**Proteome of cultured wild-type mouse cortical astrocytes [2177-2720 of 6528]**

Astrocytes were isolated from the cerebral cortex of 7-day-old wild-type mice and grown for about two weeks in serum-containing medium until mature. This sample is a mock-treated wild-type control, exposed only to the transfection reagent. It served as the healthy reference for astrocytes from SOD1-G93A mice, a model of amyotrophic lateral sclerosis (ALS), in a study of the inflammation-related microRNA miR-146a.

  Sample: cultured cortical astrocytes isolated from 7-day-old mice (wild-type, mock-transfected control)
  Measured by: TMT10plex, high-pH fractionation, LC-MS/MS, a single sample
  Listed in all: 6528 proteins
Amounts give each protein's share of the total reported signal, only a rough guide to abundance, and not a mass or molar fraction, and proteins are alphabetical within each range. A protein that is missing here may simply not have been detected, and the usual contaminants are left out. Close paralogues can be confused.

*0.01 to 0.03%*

  Abcb10
  Abcb8
  Abcd1
  ACOT13
  Acox3
  Acp2
  Acsl4
  ACSS1
  Ada
  ADAM17
  ADCK4
  ADRBK1
  Adrm1b
  Afap1l2
  AHCYL2
  Akr1e2
  Aldh1b1
  Amacr
  ANAPC4
  Ankrd13a
  Anp32b
  APPL2
  ARHGAP17
  Arhgef10
  Arid1a
  Arl15
  ARL3
  Arl8a
  Armc6
  ARPC3
  Arpin
  As3mt
  Ascc1
  Atg16l1
  Atg7
  ATHL1
  Atl2
  ATP2C1
  Atp6v0d1
  Atp6v1d
  Aup1
  Bag2
  Bbs9
  BC017158
  Bckdhb
  Bcr
  Bcs1l
  Blvra
  BOD1L
  BTF3L4
  C1QTNF5
  Ca2
  CAMK1
  Cast
  Cbfb
  CCDC25
  Ccn2
  Cdc40
  CDC5L
  CDIPT
  Cdk14
  CELF1
  CEP290
  Cercam
  CFAP36
  CHID1
  Chkb
  Chmp2b
  CHUK
  Cip2a
  CLPB
  Cnot10
  Cnpy2
  Cntf
  Coa7
  Cog8
  Comt
  COPS6
  Cops7a
  Cox5a
  Cpq
  Cpsf2
  Cpsf3
  CPSF6
  Cpt1c
  CRIP1
  Crlf3
  Crnkl1
  Cryzl1
  CSNK1A1
  Csnk2a2
  Cstb
  CWC22
  Cyb5a
  Cyp26b1
  Cyrib
  Daam2
  Dcaf13
  Dcps
  DCTN6
  Ddhd2
  Ddi2
  Ddx27
  Ddx41
  Dek
  Dgke
  Dglucy
  Dhrs7
  Diablo
  Dis3
  Dnajb4
  Dnajc9
  Dnmt3a
  Dock10
  Dock8
  Dop1b
  DTNA
  DUS3L
  Eci1
  EDEM3
  Eef1a2
  Eef1e1
  EIF2B4
  Eif2b5
  Eif3m
  Eif4a2
  EIF4E
  EIF5A
  Eipr1
  Elmo1
  EMC2
  Emd
  Enoph1
  Epha2
  ERC1
  Eri3
  Exoc7
  Exosc10
  Fahd1
  FAIM
  FAM21
  FAM91A1
  Fam98b
  Fbxl20
  Fbxo38
  FERMT3
  FIS1
  Fmnl2
  Fn3krp
  FTL1
  Fyco1
  G3bp1
  Galnt1
  Gatm
  GCDH
  Get4
  Gla
  Glb1
  GLYR1
  GM2A
  Gnl2
  Golga4
  GOLIM4
  Gpsm1
  GRB10
  GSK3B
  Gstz1
  Gyg1
  HACL1
  Hars2
  Heatr3
  HEBP1
  Hebp2
  Hectd3
  HEPACAM
  Hltf
  Hmbs
  Hmgcl
  Hmox1
  Hnrnph1
  HNRNPH3
  HSD17B10
  Hykk
  Icam1
  Idi1
  Igf2bp3
  Impact
  Inpp5a
  Inpp5b
  INTS7
  Irf3
  Iscu
  Kank1
  Katnb1
  KCNJ10
  KCTD12
  KIF3B
  Kif5c
  Kras
  Lactb2
  Larp7
  Lars2
  LGALS9
  LIG3
  Limd2
  Loxl2
  Lxn
  Lztfl1
  MAN1C1
  MAN2C1
  Map2k1
  Map2k2
  Meak7
  Memo1
  Mlh1
  Mlycd
  Mmgt1
  Mpc1
  MPI
  MRPL3
  Mrpl38
  Mrpl4
  MTMR1
  Mtmr9
  MTX1
  Myg1
  MYO7A
  Naca
  Naxd
  NCAPG
  Nck1
  Ndrg2
  Ndufa5
  Ndufa6
  Ndufb9
  Ndufs3
  Nfkb1
  NFKB2
  Ngly1
  Nid1
  Nipsnap2
  Nlrx1
  Nmd3
  Nol11
  Nop58
  Npc2
  Npl
  Npr3
  NT5DC2
  Nufip2
  Nvl
  Nxn
  Odr4
  OFD1
  Osbpl6
  OSBPL9
  Ostf1
  PACSIN3
  PAFAH1B3
  Palm
  Papss2
  PARN
  Pbk
  Pcbp2
  Pcid2
  Pcm1
  Pdcl3
  Pde4dip
  Pdhx
  Pdia5
  Pdxp
  Peak1
  PFDN1
  Pfdn2
  Pfn2
  Pgam5
  PHKA1
  PHKA2
  Pi4k2a
  Pid1
  Pkd2
  Plbd2
  Plin2
  Pml
  PMM2
  Pola1
  Pold1
  Ppat
  Ppp1ca
  Ppt1
  Prdx3
  Prkaca
  Prkacb
  Prkar2b
  Prkra
  PROSC
  Prpf3
  Prune2
  Psma2
  Psmb8
  PSMD7
  Pter
  Ptges
  Ptgs1
  Ptp4a2
  Ptpn12
  PTPRA
  Pus7
  Pxk
  PYCR2
  Qki
  RAB29
  RAB4B
  Rab5a
  Rab6a
  Rab8b
  Rabif
  Rala
  Ralbp1
  Ralgapa1
  Rars2
  RBBP5
  Rbbp7
  Rbm22
  RBM26
  Rbm28
  Rbm39
  RHEB
  Rhog
  Rmdn3
  Rnps1
  Rpl22
  Rpl30
  RPRD2
  Rps20
  Rps26
  RPS28
  Rrm2
  Rtraf
  Rufy1
  S100A13
  S100A4
  SAMD9L
  SAR1B
  SASH1
  SCAF11
  SCAMP1
  SCYL2
  SEC24A
  Sec61b
  SEPT10
  SEPT11
  Setd7
  SF1
  Sgta
  Sh3kbp1
  Sirt2
  Skic8
  SLC12A2
  Slc25a22
  Slc25a25
  SLC4A7
  SLC9A3R2
  Smad2
  SMARCA2
  Snap47
  Snf8
  Snupn
  Snx17
  SPEG
  SPG7
  Sptlc1
  SRPK2
  SRRM2
  SSR4
  STAG1
  Stam2
  STAT2
  STAU1
  STEAP3
  Stk10
  Stk3
  STK39
  Stx5
  Sumo1
  Supv3l1
  SURF1
  Syap1
  TANC1
  Taok1
  TBC1D17
  Tbck
  Tbl1xr1
  Tbl2
  TCEB1
  TDRKH
  Tefm
  TFIP11
  TGFB1I1
  THNSL1
  Thnsl2
  Thoc3
  Thy1
  TINAGL1
  TM9SF1
  TMED5
  Tmem33
  Tor1aip1
  TRIM32
  Trmt10c
  TSN
  Ttc1
  Ttc21b
  Ttc27
  TTC3
  Tubgcp2
  UAP1
  Ube2v2
  Ubl4a
  Uckl1
  Ufsp2
  Uprt
  UQCRB
  USP48
  USP8
  Vamp7
  Vps39
  Vps45
  Vps52
  WDFY3
  WDR26
  Wdr35
  Wdr43
  Wdr6
  Xab2
  YLPM1
  Ythdc2
  Ywhab
  ZADH2
  Zbtb20
  ZC3HAV1
  ZCCHC11
  ZCCHC6
  Znf330

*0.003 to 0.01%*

  ABCG2
  Acaa1a
  Adprs
  Apex1
  Arap3
  Arf5
  Arfip2
  ARHGEF6
  Arl6ip5
  Atox1
  Capza2
  Cdv3
  Cdyl
  Chmp3
  Ciapin1
  Cnrip1
  Col6a2
  Commd4
  DDX56
  Dhdh
  DHX37
  DNAJB12
  DNAJC8
  Dnm1
  Dynlrb1
  Eml3
  Far1
  Fdft1
  GLMN
  Gmppa
  Gstk1
  GSTT1
  Guk1
  Hdac6
  Hmga1
  Hprt1
  IMPA2
  Ipo8
  Isoc1
  Itch
  Kifap3
  Kpna1
  LCMT1
  Ldah
  Lemd2
  Lpcat1
  Lrrc8d
  Mcu
  Mettl26
  Mrpl11
  Mt1
  Ncaph
  Ndufs6
  Nqo2
  Nt5c3a
  Nudcd3
  Nudt9
  P3h4
  PAIP1
  Pak1ip1
  Phf2
  Pnpla8
  POLR2E
  Ppcs
  PPP2R1B
  PREB
  PSAP
  Pspc1
  PTTG1IP
  Rhot1
  RNF40
  SDF2
  Sec61a1
  Sh3bp4
  SLC25A15
  Snrnp40
  Snu13
  SNW1
  SRGAP3
  Tap1
  Tars3
  Tex10
  Tmco3
  Tmem38b
  TMX2
  TOP3B
  Tor1aip2
  Tor3a
  TRAPPC4
  TRIM3
  Tspan6
  Ttc12
  Upf2
  VPS8
  Vta1
  WAPL
  Wdr3
  Wdr33
  Wdr41
  Wdr7